# RPS23 (Small ribosomal subunit protein uS12) in Homo sapiens (entries 1 to 297 of 1190)

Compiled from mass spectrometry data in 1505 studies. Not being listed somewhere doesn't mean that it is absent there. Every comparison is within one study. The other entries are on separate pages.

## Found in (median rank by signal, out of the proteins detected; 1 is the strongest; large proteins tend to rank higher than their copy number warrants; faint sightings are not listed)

- Merkel cell carcinoma xenograft tumor (Homo sapiens with Mus musculus) [rank 49 of 11000 (1 study)]
- pelvis bone marrow [rank 57 of 5500 (1 study)]
- BLM cells [rank 69 of 7700 (1 study)]
- SK-MEL-147 cells [rank 78 of 8000 (1 study)]
- BT40 cells [rank 66 of 4600 (1 study)]
- trophectoderm-like cells [rank 110 of 8600 (1 study)]
- iPSC-derived cardiomyocyte differentiation culture [rank 82 of 4400 (1 study)]
- induced hepatocytes [rank 100 of 5900 (1 study)]
- HEL cells [rank 100 of 5500 (1 study)]
- microglia [rank 130 of 7200 (1 study)]
- KCNR cells [rank 140 of 8700 (1 study)]
- metastatic pancreatic ductal adenocarcinoma tumor [rank 130 of 7000 (1 study)]
- iPSC-derived endothelial cells [rank 130 of 6700 (1 study)]
- RCC4 cells [rank 130 of 6300 (1 study)]
- medulloblastoma tumor [rank 160 of 8300 (1 study)]
- rectal cancer [rank 110 of 4000 (1 study)]
- MDA-MB-415 cells [rank 110 of 4000 (1 study)]
- EGI-1 cells [rank 140 of 5800 (1 study)]
- QBI-293 cells [rank 160 of 7000 (1 study)]
- Huh7 cells (Homo sapiens with MERS coronavirus) [rank 160 of 6900 (1 study)]
- LPS141 cells [rank 160 of 6600 (1 study)]
- NCI-H660 cells [rank 190 of 9500 (1 study)]
- Mast97 cells [rank 180 of 8700 (1 study)]
- iPSC-derived dopaminergic neurons [rank 190 of 8800 (1 study)]
- MAST109 cells [rank 190 of 8700 (1 study)]
- HT-1080 cells [rank 150 of 5000 (5 studies, 130 to 1500)]
- prostate cancer organoids [rank 180 of 7100 (1 study)]
- Flp-In T-REx 293 cells [rank 190 of 8300 (1 study)]
- HEK293A cells [rank 140 of 4400 (1 study)]
- A549-ACE2 cells (Homo sapiens with Severe acute respiratory syndrome-related coronavirus) [rank 160 of 5700 (1 study)]
- CD8+ CAR-T cells [rank 180 of 6400 (1 study)]
- limbal epithelial stem cells [rank 140 of 4100 (1 study)]
- HCC1937 cells [rank 140 of 4100 (1 study)]
- VL-17A cells [rank 180 of 6100 (1 study)]
- neural progenitor cells [rank 210 of 7300 (3 studies, 120 to 470)]
- pancreatic neuroendocrine neoplasm [rank 200 of 7000 (1 study)]
- intestine [rank 120 of 2600 (1 study)]
- 143B cells [rank 170 of 4500 (1 study)]
- imBMEP-A cells [rank 150 of 3500 (1 study)]
- lymphoma cell lines [rank 250 of 9100 (1 study)]
- SiHa cells (Homo sapiens with Human papillomavirus type 16) [rank 160 of 3900 (1 study)]
- adipose-derived stem cells [rank 150 of 3100 (1 study)]
- DAOY cells [rank 210 of 5900 (2 studies, 81 to 340)]
- mobilized peripheral blood CD34+ cells [rank 250 of 8300 (1 study)]
- SCC-25 cells [rank 160 of 3300 (1 study)]
- NCI-H292 cells [rank 220 of 6000 (1 study)]
- A375R cells [rank 210 of 5600 (1 study)]
- skin organoid epidermis [rank 240 of 7100 (1 study)]
- H1792 cells [rank 150 of 2900 (1 study)]
- oral squamous cell carcinoma [rank 190 of 4600 (1 study)]
- SK-MEL-2 cells [rank 230 of 6600 (1 study)]
- Huh7 cells (Homo sapiens with Zika virus) [rank 120 of 1800 (1 study)]
- leukemic stem/progenitor cells [rank 260 of 7800 (1 study)]
- low-grade serous ovarian carcinoma cell lines [rank 210 of 5500 (1 study)]
- NCI-H1975 cells [rank 220 of 5500 (2 studies, 110 to 320)]
- hESC-derived organoids [rank 250 of 7200 (1 study)]
- Huh7 cells (Homo sapiens with Dengue virus) [rank 130 of 1800 (1 study)]
- H1299 cells [rank 250 of 7300 (3 studies, 240 to 290)]
- SD-1 cells [rank 220 of 5700 (1 study)]
- HAP1 cells [rank 250 of 7000 (12 studies, middle half 200 to 600)]
- HMy2.C1R cells [rank 260 of 7700 (1 study)]
- ES-2 cells [rank 210 of 4800 (1 study)]
- Hep3B2.1-7 cells [rank 250 of 6600 (1 study)]
- H9 embryonic stem cells [rank 210 of 4600 (1 study)]
- SaOS-2 cells [rank 230 of 5400 (2 studies, 28 to 440)]
- CD34+ hematopoietic stem/progenitor cells [rank 270 of 7000 (1 study)]
- SNU-423 cells [rank 260 of 6600 (1 study)]
- Huh7 cells (Homo sapiens with SARS coronavirus) [rank 260 of 6500 (1 study)]
- intestinal organoid monolayers (Homo sapiens with microbial community) [rank 260 of 6300 (1 study)]
- A2780 cells [rank 260 of 6100 (4 studies, 170 to 760)]
- DU145 cells [rank 260 of 6200 (2 studies, 250 to 270)]
- HPNE cells [rank 230 of 4900 (1 study)]
- JHOC-5 cells [rank 270 of 6900 (2 studies, 210 to 340)]
- PSN1 cells [rank 310 of 8900 (1 study)]
- bone marrow reticulocytes [rank 140 of 1700 (1 study)]
- exocrine pancreas [rank 260 of 5800 (2 studies, 250 to 260)]
- HT-29 cells [rank 290 of 7100 (6 studies, 86 to 1900)]
- skin tumor [rank 200 of 3500 (2 studies, 180 to 230)]
- vertebra bone marrow [rank 250 of 5400 (1 study)]
- SW1463 cells [rank 320 of 8600 (1 study)]
- ChiPS4 cells [rank 220 of 3900 (1 study)]
- Huh7 cells (Homo sapiens with Poliovirus) [rank 150 of 1800 (1 study)]
- bone marrow [rank 220 of 3800 (2 studies, 170 to 270)]
- SK-HEP-1 cells [rank 220 of 3600 (1 study)]
- NCI-H2030 cells [rank 270 of 5600 (2 studies, 240 to 300)]
- OV231 cells [rank 310 of 7200 (1 study)]
- MD55A3 cells [rank 320 of 7700 (1 study)]
- HMC3 cells [rank 330 of 8100 (2 studies, 160 to 500)]
- LP-1 cells [rank 340 of 8100 (1 study)]
- olfactory neuroepithelial cells [rank 200 of 2900 (1 study)]
- SK-N-BE(2)-C cells [rank 260 of 4700 (1 study)]
- JSQ-3 cells [rank 220 of 3300 (1 study)]
- EOL-1 cells [rank 290 of 5900 (1 study)]
- HEK293 cells [rank 280 of 5500 (52 studies, middle half 160 to 460)]
- IGROV1 cells [rank 280 of 5200 (1 study)]
- WM239A cells [rank 330 of 7200 (1 study)]
- HMEC-1 cells [rank 230 of 3300 (1 study)]
- NIH:OVCAR-3 cells [rank 280 of 4900 (1 study)]
- HSC-6 cells [rank 230 of 3200 (1 study)]
- OV81.2 cells [rank 340 of 7200 (1 study)]
- skull bone marrow [rank 270 of 4300 (1 study)]
- hematopoietic stem cells [rank 240 of 3500 (1 study)]
- triple-negative breast cancer cells [rank 190 of 2300 (1 study)]
- B-ALL cells [rank 170 of 1800 (1 study)]
- iPSC-derived myoblasts [rank 310 of 5700 (1 study)]
- gastric cancer cell lines [rank 360 of 7500 (1 study)]
- A549-ACE2 cells [rank 310 of 5700 (3 studies, 180 to 2300)]
- K562 cells [rank 320 of 5900 (24 studies, middle half 180 to 1000)]
- JeKo-1 cells [rank 310 of 5500 (1 study)]
- liver sinusoidal endothelial cells [rank 350 of 6800 (1 study)]
- intestinal epithelial cell monolayers [rank 310 of 5500 (1 study)]
- AC16 cells [rank 340 of 6500 (2 studies, 130 to 540)]
- MelJuSo cells [rank 300 of 5000 (2 studies, 150 to 440)]
- head and neck squamous cell carcinoma tumor [rank 400 of 9200 (1 study)]
- MOLM-13 cells [rank 290 of 4800 (4 studies, 88 to 1600)]
- KGN cells [rank 270 of 4100 (3 studies, 220 to 410)]
- SK-MEL-28 cells [rank 350 of 7000 (2 studies, 220 to 480)]
- OPM-2 cells [rank 380 of 8100 (1 study)]
- olfactory mucosa [rank 240 of 3300 (1 study)]
- SCC61 cells [rank 250 of 3300 (1 study)]
- ventricular zone [rank 220 of 2600 (1 study)]
- lung adenocarcinoma cells [rank 330 of 5600 (3 studies, 260 to 350)]
- SCaBER cells [rank 320 of 5400 (1 study)]
- liver metastasis [rank 370 of 7000 (1 study)]
- iPSC-derived cardiac cells [rank 360 of 6800 (1 study)]
- fibroblasts (Homo sapiens with human cytomegalovirus) [rank 360 of 6600 (1 study)]
- AGS cells [rank 320 of 5300 (3 studies, 280 to 370)]
- BE(2)-C cells [rank 330 of 5400 (2 studies, 290 to 370)]
- cortical plate [rank 230 of 2600 (1 study)]
- IMR-90 cells [rank 390 of 7500 (1 study)]
- BJ-5ta cells [rank 360 of 6400 (1 study)]
- A431 cells [rank 350 of 6200 (4 studies, 89 to 760)]
- cultured cancer cells [rank 410 of 8300 (1 study)]
- LS180 cells [rank 470 of 11000 (1 study)]
- bronchial epithelial cells (Homo sapiens with Severe acute respiratory syndrome-related coronavirus) [rank 330 of 5400 (1 study)]
- LGG275 astrocytoma cells [rank 330 of 5300 (1 study)]
- VCaP cells [rank 360 of 6300 (2 studies, 130 to 590)]
- LX-2 cells [rank 390 of 7300 (2 studies, 320 to 460)]
- epidermis of skin equivalent [rank 280 of 3700 (1 study)]
- WM-266-4 cells [rank 230 of 2500 (1 study)]
- cardiac microtissue [rank 260 of 3300 (1 study)]
- MV4-11 cells [rank 370 of 6300 (6 studies, 230 to 480)]
- Jurkat cells [rank 350 of 5600 (19 studies, middle half 260 to 650)]
- KM12 cells [rank 350 of 5500 (2 studies, 150 to 550)]
- RD cells [rank 410 of 7700 (2 studies, 390 to 430)]
- A549-ACE2 cells (Homo sapiens with Severe acute respiratory syndrome coronavirus 2) [rank 350 of 5700 (3 studies, 190 to 2300)]
- HFFF-TERT fibroblasts (Homo sapiens with human cytomegalovirus) [rank 360 of 5800 (1 study)]
- Huh-7 Lunet cells [rank 240 of 2700 (1 study)]
- iPSC-derived astrocytes [rank 390 of 6800 (4 studies, 140 to 530)]
- Ramos cells [rank 320 of 4500 (5 studies, 87 to 700)]
- dermal fibroblasts [rank 350 of 5300 (10 studies, middle half 240 to 650)]
- U251 cells [rank 360 of 5400 (3 studies, 230 to 560)]
- Huh7 cells [rank 390 of 6500 (14 studies, middle half 270 to 480)]
- Huh7 xenograft tumor (Homo sapiens with Mus musculus) [rank 320 of 4400 (1 study)]
- ME-1 cells [rank 370 of 5800 (1 study)]
- U-87 MG cells [rank 420 of 7400 (3 studies, 300 to 690)]
- enteroids [rank 390 of 6300 (1 study)]
- bronchial epithelial cells (Homo sapiens with Severe acute respiratory syndrome coronavirus 2) [rank 360 of 5400 (1 study)]
- OMM2.5 cells [rank 290 of 3400 (1 study)]
- esophageal epithelium [rank 250 of 2500 (1 study)]
- OCI-AML2 cells [rank 360 of 5200 (2 studies, 290 to 430)]
- dermal lymphatic endothelial cells [rank 340 of 4600 (1 study)]
- OVSAHO cells [rank 350 of 5000 (1 study)]
- CuFi-5 cells [rank 310 of 3700 (1 study)]
- melanoma tumor [rank 260 of 2700 (1 study)]
- gingival fibroblasts (Homo sapiens with Human alphaherpesvirus 1) [rank 360 of 5200 (1 study)]
- SUM159PT cells [rank 380 of 5600 (5 studies, 95 to 4800)]
- SET-2 cells [rank 390 of 5900 (1 study)]
- Mono-Mac-6 cells [rank 400 of 6000 (1 study)]
- pancreatic stellate cells [rank 260 of 2600 (2 studies, 150 to 370)]
- SKM-1 cells [rank 400 of 6000 (1 study)]
- teratoma [rank 300 of 3400 (1 study)]
- Flp-In 293 cells [rank 450 of 7700 (1 study)]
- breast cell lines [rank 250 of 2300 (1 study)]
- HFF-1 cells [rank 350 of 4700 (4 studies, 170 to 650)]
- iPSC-derived neurons [rank 420 of 6600 (5 studies, 220 to 620)]
- T-REx-293 cells [rank 440 of 7100 (2 studies, 88 to 790)]
- induced pluripotent stem cells [rank 420 of 6700 (19 studies, middle half 200 to 780)]
- HepG2 cells [rank 400 of 6000 (20 studies, middle half 200 to 810)]
- RPE1 cells [rank 290 of 3000 (5 studies, 200 to 470)]
- PEO1 cells [rank 410 of 6300 (1 study)]
- ovarian tumor [rank 450 of 7300 (3 studies, 330 to 1200)]
- CD8+ T cells [rank 270 of 2600 (3 studies, 110 to 760)]
- urothelial cells (Homo sapiens with BK polyomavirus) [rank 460 of 7500 (1 study)]
- urothelial cells [rank 460 of 7500 (1 study)]
- SKOV3-IP1 cells [rank 430 of 6300 (1 study)]
- SH-SY5Y cells [rank 450 of 7100 (15 studies, middle half 290 to 830)]
- UT-7 cells [rank 410 of 5900 (1 study)]
- T24 cells [rank 360 of 4400 (4 studies, 220 to 1100)]
- MCF10A cells [rank 320 of 3400 (11 studies, middle half 210 to 500)]
- MM6 cells [rank 420 of 5900 (1 study)]
- bronchial epithelial cells [rank 330 of 3700 (3 studies, 320 to 460)]
- Expi293F cells [rank 320 of 3400 (1 study)]
- BEAS-2B cells [rank 390 of 5100 (2 studies, 330 to 450)]
- C3A cells [rank 320 of 3400 (1 study)]
- organotypic epidermis [rank 450 of 6700 (1 study)]
- PL-21 cells [rank 420 of 5700 (1 study)]
- THP-1 cells [rank 380 of 4600 (18 studies, middle half 200 to 730)]
- SK-MEL-239 cells [rank 380 of 4700 (1 study)]
- HEL92.1.7 cells [rank 420 of 5800 (1 study)]
- HEK293T cells [rank 400 of 5200 (47 studies, middle half 230 to 680)]
- glioma stem cells [rank 460 of 7000 (3 studies, 110 to 520)]
- diffuse intrinsic pontine glioma cells [rank 280 of 2600 (1 study)]
- exocrine pancreas parenchyma [rank 280 of 2500 (1 study)]
- skin fibroblasts [rank 340 of 3800 (9 studies, middle half 240 to 400)]
- SK-OV-3 cells [rank 350 of 3900 (5 studies, 220 to 1100)]
- PLB-985 cells [rank 430 of 5900 (1 study)]
- brain endothelial cells [rank 510 of 8500 (1 study)]
- MEG-01 cells [rank 480 of 7300 (2 studies, 230 to 720)]
- NT2-D1 cells [rank 390 of 4800 (1 study)]
- ovarian carcinoma [rank 370 of 4400 (1 study)]
- KG-1 cells [rank 440 of 6000 (1 study)]
- U1 cells (Homo sapiens with Human immunodeficiency virus 1) [rank 460 of 6400 (1 study)]
- MM.1S cells [rank 430 of 5600 (8 studies, middle half 380 to 650)]
- SW480 cells [rank 460 of 6500 (9 studies, middle half 340 to 1300)]
- dentate gyrus [rank 400 of 4900 (1 study)]
- EA.hy926 cells [rank 510 of 7900 (2 studies, 430 to 590)]
- cardiac organoids [rank 420 of 5200 (2 studies, 320 to 510)]
- OCI-AML5 cells [rank 440 of 5900 (1 study)]
- A549 cells [rank 460 of 6200 (29 studies, middle half 230 to 910)]
- aortic smooth muscle cells [rank 420 of 5300 (1 study)]
- aortic endothelial cells [rank 460 of 6100 (2 studies, 340 to 580)]
- HUVEC [rank 460 of 6300 (6 studies, 120 to 1300)]
- SEM cells [rank 530 of 8100 (1 study)]
- patient-derived glioblastoma cells [rank 380 of 4100 (1 study)]
- SK-N-BE(2) cells [rank 480 of 6600 (2 studies, 230 to 720)]
- renal proximal tubular epithelial cells [rank 520 of 7500 (1 study)]
- coronary artery endothelial cells [rank 330 of 3100 (3 studies, 130 to 2000)]
- OCI-AML3 cells [rank 400 of 4300 (3 studies, 320 to 550)]
- A673 cells [rank 470 of 5900 (2 studies, 390 to 550)]
- kidney endothelial cells [rank 560 of 8500 (1 study)]
- colon cancer cells [rank 480 of 6100 (1 study)]
- cardiac endothelial cells [rank 560 of 8400 (1 study)]
- renal proximal tubular epithelial cells (Homo sapiens with BK polyomavirus) [rank 540 of 7500 (1 study)]
- MUTZ-3 cells [rank 400 of 4200 (1 study)]
- melanoma [rank 530 of 7300 (3 studies, 210 to 940)]
- THP-1 cells (Homo sapiens with Semliki Forest virus) [rank 440 of 4900 (1 study)]
- MIA PaCa-2 cells [rank 440 of 5100 (13 studies, middle half 340 to 600)]
- T cells [rank 380 of 3700 (7 studies, 130 to 790)]
- stratum corneum [rank 370 of 3500 (1 study)]
- SIG-M5 cells [rank 480 of 5800 (1 study)]
- intermediate monocytes [rank 400 of 4100 (1 study)]
- A375 cells [rank 470 of 5600 (16 studies, middle half 270 to 650)]
- SK-N-SH cells [rank 360 of 3300 (1 study)]
- myoblasts (Homo sapiens with Zika virus) [rank 360 of 3300 (1 study)]
- cytotrophoblast progenitor cells [rank 340 of 2900 (1 study)]
- NCI-H838 cells [rank 360 of 3100 (1 study)]
- ML-2 cells [rank 480 of 5800 (1 study)]
- RKO cells [rank 460 of 5200 (9 studies, middle half 310 to 610)]
- luminal progenitor cells [rank 490 of 5800 (1 study)]
- H226 cells [rank 360 of 3100 (1 study)]
- 1321N1 cells [rank 670 of 11000 (1 study)]
- myoblasts [rank 340 of 2700 (2 studies, 300 to 370)]
- KG-1a cells [rank 500 of 6000 (1 study)]
- amniotic fluid cells [rank 340 of 2700 (1 study)]
- lung microvascular endothelial cells [rank 440 of 4600 (1 study)]
- LNCaP cells [rank 460 of 5000 (8 studies, middle half 340 to 1200)]
- SK-N-SH cells (Homo sapiens with West Nile virus) [rank 370 of 3200 (1 study)]
- AMO-1 cells [rank 410 of 3900 (2 studies, 250 to 570)]
- lung tumor [rank 460 of 5100 (4 studies, 390 to 1400)]
- SK-N-SH cells (Homo sapiens with Japanese encephalitis virus) [rank 370 of 3200 (1 study)]
- Panc-1 cells [rank 490 of 5600 (8 studies, middle half 330 to 620)]
- T47D cells [rank 430 of 4300 (8 studies, middle half 220 to 960)]
- 1BR3-hTERT cells [rank 570 of 7400 (1 study)]
- CaOV3 cells [rank 470 of 5000 (1 study)]
- H460 cells [rank 460 of 4800 (2 studies, 240 to 680)]
- OVCAR-3 cells [rank 570 of 7300 (3 studies, 340 to 870)]
- hepatic stellate cells [rank 540 of 6400 (1 study)]
- PC-3 cells [rank 510 of 5800 (10 studies, middle half 410 to 790)]
- skin dermal-epidermal junction [rank 200 of 920 (1 study)]
- blood outgrowth endothelial cells [rank 620 of 8300 (1 study)]
- HL-60 cells [rank 460 of 4600 (6 studies, 58 to 1900)]
- HFF-1 cells (Homo sapiens with Human betaherpesvirus 5) [rank 480 of 5100 (1 study)]
- SQ20B cells [rank 390 of 3200 (1 study)]
- A549 cells (Homo sapiens with Influenza A virus) [rank 570 of 7100 (4 studies, 300 to 1200)]
- LNCaP AI cells [rank 560 of 6700 (1 study)]
- liver endothelial cells [rank 630 of 8400 (1 study)]
- jejunal enteroids [rank 570 of 6700 (1 study)]
- umbilical vein endothelial cells [rank 450 of 4100 (6 studies, 120 to 1100)]
- cancer cell lines [rank 580 of 6900 (2 studies, 530 to 640)]
- brainstem organoids [rank 380 of 3000 (1 study)]
- pancreas [rank 420 of 3600 (6 studies, 270 to 2300)]
- RS4;11 cells [rank 540 of 5800 (1 study)]
- mesenchymal stem cells [rank 490 of 4800 (4 studies, 170 to 1200)]
- H441 cells [rank 620 of 7600 (3 studies, 360 to 1100)]
- brain organoids (Homo sapiens with Oropouche virus) [rank 510 of 5200 (1 study)]
- astrocytes (Homo sapiens with Severe acute respiratory syndrome coronavirus 2) [rank 530 of 5600 (1 study)]
- LN-18 cells [rank 340 of 2300 (1 study)]
- MDA-MB-435 cells [rank 320 of 2000 (1 study)]
- podocytes [rank 370 of 2700 (2 studies, 320 to 420)]
- CD34+ bone marrow cells [rank 460 of 4100 (1 study)]
- HEK293 Flp-In cells [rank 660 of 8400 (1 study)]
- HCT116 cells [rank 510 of 5100 (34 studies, middle half 370 to 730)]
- CHLA-266 cells [rank 380 of 2700 (1 study)]
- endothelial colony forming cells [rank 660 of 8300 (1 study)]
- keratinocytes [rank 460 of 4100 (6 studies, 120 to 840)]
- LS174T cells [rank 500 of 4700 (2 studies, 240 to 750)]